# histone H1x (XP_003132451.1) in Sus scrofa

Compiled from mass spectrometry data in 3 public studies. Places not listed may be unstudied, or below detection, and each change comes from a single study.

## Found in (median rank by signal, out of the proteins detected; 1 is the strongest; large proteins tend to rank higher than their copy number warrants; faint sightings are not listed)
muscle satellite cells	#270 of 2700 (1 study)
maxillary alveolar bone	#260 of 430 (1 study)
skeletal muscle (thigh)	#810 of 1700 (1 study)
skeletal muscle	#960 of 2100 (1 study)
skeletal muscle (upper arm)	#850 of 1600 (1 study)

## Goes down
differentiated vs proliferating, DMD — satellite cells isolated from skeletal muscle of 3-day-old pigs and expanded in culture — 1.8x (n=4)